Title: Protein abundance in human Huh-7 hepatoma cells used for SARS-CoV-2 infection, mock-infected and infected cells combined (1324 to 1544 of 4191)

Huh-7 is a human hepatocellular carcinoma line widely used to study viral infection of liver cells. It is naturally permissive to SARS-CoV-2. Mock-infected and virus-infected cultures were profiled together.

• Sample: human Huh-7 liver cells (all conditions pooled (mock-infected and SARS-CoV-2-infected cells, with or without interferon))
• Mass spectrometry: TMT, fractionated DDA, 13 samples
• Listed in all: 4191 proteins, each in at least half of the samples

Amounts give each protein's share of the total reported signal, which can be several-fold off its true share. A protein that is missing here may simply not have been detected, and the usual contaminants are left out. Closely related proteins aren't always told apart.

Symbol,Protein id,Name,Amount (ppm)
SNTB1,Q13884,Beta-1-syntrophin,170
RBM8A,Q9Y5S9,RNA-binding protein 8A,170
DFFA,O00273,DNA fragmentation factor subunit alpha,170
SNAP29,O95721,Synaptosomal-associated protein 29,170
SSR1,P43307,Translocon-associated protein subunit alpha,170
ME1,P48163,NADP-dependent malic enzyme,170
FBLIM1,Q8WUP2,Filamin-binding LIM protein 1,170
DNAJC19,Q96DA6,Mitochondrial import inner membrane translocase subunit TIM14,170
GSTM1,P09488,Glutathione S-transferase Mu 1,170
HPRT1,P00492,Hypoxanthine-guanine phosphoribosyltransferase,170
MOGS,Q13724,Mannosyl-oligosaccharide glucosidase,170
SNW1,Q13573,SNW domain-containing protein 1,170
HMGA1,P17096,High mobility group protein HMG-I/HMG-Y,170
NEDD4L,Q96PU5,E3 ubiquitin-protein ligase NEDD4-like,170
RBM3,P98179,RNA-binding protein 3,170
UBA2,Q9UBT2,SUMO-activating enzyme subunit 2,160
SRI,P30626,Sorcin,160
RPA3,P35244,Replication protein A 14 kDa subunit,160
PSMB3,P49720,Proteasome subunit beta type-3,160
PSMF1,Q92530,Proteasome inhibitor PI31 subunit,160
PUS1,Q9Y606,Pseudouridylate synthase 1 homolog,160
FDX1,P10109,"Adrenodoxin, mitochondrial",160
SUMO1,P63165,Small ubiquitin-related modifier 1,160
PDLIM7,Q9NR12,PDZ and LIM domain protein 7,160
ESF1,Q9H501,ESF1 homolog,160
SPINT1,O43278,Kunitz-type protease inhibitor 1,160
IDH3A,P50213,"Isocitrate dehydrogenase [NAD] subunit alpha, mitochondrial",160
LYPLA1,O75608,Acyl-protein thioesterase 1,160
ALDH3A1,P30838,"Aldehyde dehydrogenase, dimeric NADP-preferring",160
NDUFV1,P49821,"NADH dehydrogenase [ubiquinone] flavoprotein 1, mitochondrial",160
TXNDC12,O95881,Thioredoxin domain-containing protein 12,160
RAB5C,P51148,Ras-related protein Rab-5C,160
PFDN4,Q9NQP4,Prefoldin subunit 4,160
PAWR,Q96IZ0,PRKC apoptosis WT1 regulator protein,160
AP1M1,Q9BXS5,AP-1 complex subunit mu-1,160
METAP1,P53582,Methionine aminopeptidase 1,160
PRKAR1A,P10644,cAMP-dependent protein kinase type I-alpha regulatory subunit,160
MAP7,Q14244,Ensconsin,160
ANP32E,Q9BTT0,Acidic leucine-rich nuclear phosphoprotein 32 family member E,160
WASF2,Q9Y6W5,Actin-binding protein WASF2,160
AHCYL1/AHCYL2,O43865,S-adenosylhomocysteine hydrolase-like protein 1,160
GLS,O94925,"Glutaminase kidney isoform, mitochondrial",160
CMBL,Q96DG6,Carboxymethylenebutenolidase homolog,160
SART1,O43290,U4/U6.U5 tri-snRNP-associated protein 1,160
BLVRA,P53004,Biliverdin reductase A,160
ERO1A,Q96HE7,ERO1-like protein alpha,160
PGRMC1,O00264,Membrane-associated progesterone receptor component 1,160
SMARCA4,P51532,SWI/SNF-related matrix-associated actin-dependent regulator of chromatin subfamily A member 4,160
ARPC3,O15145,Actin-related protein 2/3 complex subunit 3,160
COX7A2,P14406,"Cytochrome c oxidase subunit 7A2, mitochondrial",160
PPP1R7,Q15435,Protein phosphatase 1 regulatory subunit 7,160
TPM2,P07951,Tropomyosin beta chain,160
RBM12,Q9NTZ6,RNA-binding protein 12,160
ELAC2,Q9BQ52,Zinc phosphodiesterase ELAC protein 2,160
BAX,Q07812,Apoptosis regulator BAX,160
MRPL37,Q9BZE1,Large ribosomal subunit protein mL37,160
MLEC,Q14165,Malectin,160
HINT2,Q9BX68,Adenosine 5'-monophosphoramidase HINT2,150
MRPL39,Q9NYK5,Large ribosomal subunit protein mL39,150
FTSJ3,Q8IY81,pre-rRNA 2'-O-ribose RNA methyltransferase FTSJ3,150
RFC4,P35249,Replication factor C subunit 4,150
ELOC,Q15369,Elongin-C,150
NCOA5,Q9HCD5,Nuclear receptor coactivator 5,150
RPS23,P62266,Small ribosomal subunit protein uS12,150
OGDH,Q02218,2-oxoglutarate dehydrogenase complex component E1,150
FIP1L1,Q6UN15,Pre-mRNA 3'-end-processing factor FIP1,150
UQCRH/UQCRHL,P07919,"Cytochrome b-c1 complex subunit 6, mitochondrial",150
BCAS2,O75934,Pre-mRNA-splicing factor SPF27,150
UBFD1,O14562,Ubiquitin domain-containing protein UBFD1,150
S100A16,Q96FQ6,Protein S100-A16,150
NAA10,P41227,N-alpha-acetyltransferase 10,150
DAP3,P51398,Small ribosomal subunit protein mS29,150
CLTA,P09496,Clathrin light chain A,150
MFF,Q9GZY8,Mitochondrial fission factor,150
CDC73,Q6P1J9,Parafibromin,150
RAB8A/RAB8B,P61006,Ras-related protein Rab-8A,150
GTF3C1,Q12789,General transcription factor 3C polypeptide 1,150
PRMT5,O14744,Protein arginine N-methyltransferase 5,150
PARP14,Q460N5,Protein mono-ADP-ribosyltransferase PARP14,150
ATP6V1A,P38606,V-type proton ATPase catalytic subunit A,150
POLR2B,P30876,DNA-directed RNA polymerase II subunit RPB2,150
CSNK2A2,P19784,Casein kinase II subunit alpha',150
EEF1A2,Q05639,Elongation factor 1-alpha 2,150
RBM26,Q5T8P6,RNA-binding protein 26,150
DENR,O43583,Density-regulated protein,150
CCDC6,Q16204,Coiled-coil domain-containing protein 6,150
HCCS,P53701,Holocytochrome c-type synthase,150
ENSA,O43768,Alpha-endosulfine,150
JPT1,Q9UK76,Jupiter microtubule associated homolog 1,150
HARS1,P12081,"Histidine--tRNA ligase, cytoplasmic",150
NIP7,Q9Y221,60S ribosome subunit biogenesis protein NIP7 homolog,150
RBM17,Q96I25,Splicing factor 45,150
UBTF,E9PKP7,Nucleolar transcription factor 1,150
TK1,P04183,"Thymidine kinase, cytosolic",150
GPS1,Q13098,COP9 signalosome complex subunit 1,150
RAB2A,P61019,Ras-related protein Rab-2A,150
HSP90AB2P,Q58FF8,Putative heat shock protein HSP 90-beta 2,150
SUMO3,P55854,Small ubiquitin-related modifier 3,150
HIBADH,P31937,"3-hydroxyisobutyrate dehydrogenase, mitochondrial",150
GAMT,Q14353,Guanidinoacetate N-methyltransferase,150
CPOX,P36551,"Oxygen-dependent coproporphyrinogen-III oxidase, mitochondrial",150
APRT,P07741,Adenine phosphoribosyltransferase,150
ARPC1B,O15143,Actin-related protein 2/3 complex subunit 1B,150
LGALS3BP,Q08380,Galectin-3-binding protein,150
ZNF512,Q96ME7,Zinc finger protein 512,150
EPHX1,P07099,Epoxide hydrolase 1,150
RRP8,O43159,Ribosomal RNA-processing protein 8,150
PTK7,Q13308,Inactive tyrosine-protein kinase 7,140
RAB1B/RAB1C,Q9H0U4,Ras-related protein Rab-1B,140
GALE,Q14376,UDP-glucose 4-epimerase,140
ACOT9,Q9Y305,"Acyl-coenzyme A thioesterase 9, mitochondrial",140
UFM1,P61960,Ubiquitin-fold modifier 1,140
PIH1D1,Q9NWS0,PIH1 domain-containing protein 1,140
CTNNBL1,Q8WYA6,Beta-catenin-like protein 1,140
CHLSN,Q9BRJ6,Protein cholesin,140
DNAJA2,O60884,DnaJ homolog subfamily A member 2,140
DRG1,Q9Y295,Developmentally-regulated GTP-binding protein 1,140
PRRC1,Q96M27,Protein PRRC1,140
PSMD8,P48556,26S proteasome non-ATPase regulatory subunit 8,140
VASP,P50552,Vasodilator-stimulated phosphoprotein,140
SURF6,O75683,Surfeit locus protein 6,140
SRSF2,Q01130,Serine/arginine-rich splicing factor 2,140
VRK1,Q99986,Serine/threonine-protein kinase VRK1,140
SUPT6H,Q7KZ85,Transcription elongation factor SPT6,140
COX4I1,P13073,"Cytochrome c oxidase subunit 4 isoform 1, mitochondrial",140
IDH3B,O43837,"Isocitrate dehydrogenase [NAD] subunit beta, mitochondrial",140
NSUN5,Q96P11,28S rRNA (cytosine-C(5))-methyltransferase,140
QPRT,Q15274,Nicotinate-nucleotide pyrophosphorylase [carboxylating],140
TRMT112,Q9UI30,Multifunctional methyltransferase subunit TRM112-like protein,140
GTF2F2,P13984,General transcription factor IIF subunit 2,140
ARHGAP17,Q68EM7,Rho GTPase-activating protein 17,140
PTBP3,O95758,Polypyrimidine tract-binding protein 3,140
GPT2,Q8TD30,Alanine aminotransferase 2,140
LAMA5,O15230,Laminin subunit alpha-5,140
VPS35,Q96QK1,Vacuolar protein sorting-associated protein 35,140
TBL1XR1,Q9BZK7,F-box-like/WD repeat-containing protein TBL1XR1,140
OAS3,Q9Y6K5,2'-5'-oligoadenylate synthase 3,140
CUTA,O60888,Protein CutA,140
DECR1,Q16698,"2,4-dienoyl-CoA reductase [(3E)-enoyl-CoA-producing], mitochondrial",140
STXBP2,Q15833,Syntaxin-binding protein 2,140
EIF2B3,Q9NR50,Translation initiation factor eIF2B subunit gamma,140
DAZAP1,Q96EP5,DAZ-associated protein 1,140
NUDT4B,A0A024RBG1,Diphosphoinositol polyphosphate phosphohydrolase NUDT4B,140
UCHL3,P15374,Ubiquitin carboxyl-terminal hydrolase isozyme L3,140
TMA7,Q9Y2S6,Translation machinery-associated protein 7,140
TIMM13,Q9Y5L4,Mitochondrial import inner membrane translocase subunit Tim13,140
DNAJC2,Q99543,DnaJ homolog subfamily C member 2,140
RBBP7,Q16576,Histone-binding protein RBBP7,140
RFC3,P40938,Replication factor C subunit 3,140
SDHB,P21912,"Succinate dehydrogenase [ubiquinone] iron-sulfur subunit, mitochondrial",140
C11orf98,E9PRG8,Uncharacterized protein C11orf98,140
LSG1,Q9H089,Large subunit GTPase 1 homolog,140
EIF3K,Q9UBQ5,Eukaryotic translation initiation factor 3 subunit K,140
PAF1,Q8N7H5,RNA polymerase II-associated factor 1 homolog,140
SLC4A1AP,Q9BWU0,Kanadaptin,140
SPR,P35270,Sepiapterin reductase,140
WASHC2A/WASHC2C,Q641Q2,WASH complex subunit 2A,140
RPS21,P63220,Small ribosomal subunit protein eS21,140
TNKS1BP1,Q9C0C2,182 kDa tankyrase-1-binding protein,140
GOLGA5,Q8TBA6,Golgin subfamily A member 5,140
SAMM50,Q9Y512,Sorting and assembly machinery component 50 homolog,140
ACBD3,Q9H3P7,Golgi resident protein GCP60,140
PFKL,P17858,"ATP-dependent 6-phosphofructokinase, liver type",140
RNF114,Q9Y508,E3 ubiquitin-protein ligase RNF114,140
UTP18,Q9Y5J1,U3 small nucleolar RNA-associated protein 18 homolog,140
NUP54,Q7Z3B4,Nucleoporin p54,140
RUFY1,Q96T51,RUN and FYVE domain-containing protein 1,140
UNC45A,Q9H3U1,Protein unc-45 homolog A,140
DDX47,Q9H0S4,Probable ATP-dependent RNA helicase DDX47,140
AP3D1,O14617,AP-3 complex subunit delta-1,140
MTREX,P42285,Exosome RNA helicase MTR4,140
PPFIBP2,Q8ND30,Liprin-beta-2,130
TAF15,Q92804,TATA-binding protein-associated factor 2N,130
GET3,O43681,ATPase GET3,130
PIR,O00625,Pirin,130
UBE2D3,P61077,Ubiquitin-conjugating enzyme E2 D3,130
CPT2,P23786,"Carnitine O-palmitoyltransferase 2, mitochondrial",130
POFUT1,Q9H488,GDP-fucose protein O-fucosyltransferase 1,130
EHBP1,Q8NDI1,EH domain-binding protein 1,130
ARIH1,Q9Y4X5,E3 ubiquitin-protein ligase ARIH1,130
A1CF,Q9NQ94,APOBEC1 complementation factor,130
SEC62,Q99442,Translocation protein SEC62,130
RAP1A,P62834,Ras-related protein Rap-1A,130
YARS2,Q9Y2Z4,"Tyrosine--tRNA ligase, mitochondrial",130
SNRPF,P62306,Small nuclear ribonucleoprotein F,130
HSD17B12,Q53GQ0,Very-long-chain 3-oxoacyl-CoA reductase,130
AP2M1,Q96CW1,AP-2 complex subunit mu,130
OCIAD1,Q9NX40,OCIA domain-containing protein 1,130
COA7,Q96BR5,Cytochrome c oxidase assembly factor 7,130
TRAF2,Q12933,TNF receptor-associated factor 2,130
TYMS,P04818,Thymidylate synthase,130
LZIC,Q8WZA0,Protein LZIC,130
PSPH,P78330,Phosphoserine phosphatase,130
OARD1,Q9Y530,ADP-ribose glycohydrolase OARD1,130
DYNLRB1/DYNLRB2,Q9NP97,Dynein light chain roadblock-type 1,130
NRAS,P01111,GTPase NRas,130
HNRNPH2,P55795,Heterogeneous nuclear ribonucleoprotein H2,130
PYCR2,Q96C36,Pyrroline-5-carboxylate reductase 2,130
LMAN1,P49257,Protein ERGIC-53,130
SOD2,P04179,"Superoxide dismutase [Mn], mitochondrial",130
NOP16,Q9Y3C1,Nucleolar protein 16,130
PEX14,O75381,Peroxisomal membrane protein PEX14,130
MTHFD1L,Q6UB35,"Monofunctional C1-tetrahydrofolate synthase, mitochondrial",130
QKI,Q96PU8,KH domain-containing RNA-binding protein QKI,130
PRTFDC1,Q9NRG1,Phosphoribosyltransferase domain-containing protein 1,130
ARFGAP2,Q8N6H7,ADP-ribosylation factor GTPase-activating protein 2,130
TPP2,P29144,Tripeptidyl-peptidase 2,130
FAM136A,Q96C01,Protein FAM136A,130
CSTF2,P33240,Cleavage stimulation factor subunit 2,130
H1-2,P16403,Histone H1.2,130
SMARCC2,Q8TAQ2,SWI/SNF complex subunit SMARCC2,130
NOL7,Q9UMY1,U3 small nucleolar RNA-associated protein NOL7,130
C19orf53,Q9UNZ5,Leydig cell tumor 10 kDa protein homolog,130
CAPNS1,P04632,Calpain small subunit 1,130
YLPM1,P49750,YLP motif-containing protein 1,130
FXR2,P51116,RNA-binding protein FXR2,130
P3H1,Q32P28,Prolyl 3-hydroxylase 1,130
STAT3,P40763,Signal transducer and activator of transcription 3,130
ATP5MG,O75964,"ATP synthase F(0) complex subunit g, mitochondrial",130
CPNE3,O75131,Copine-3,130
AFDN,P55196,Afadin,130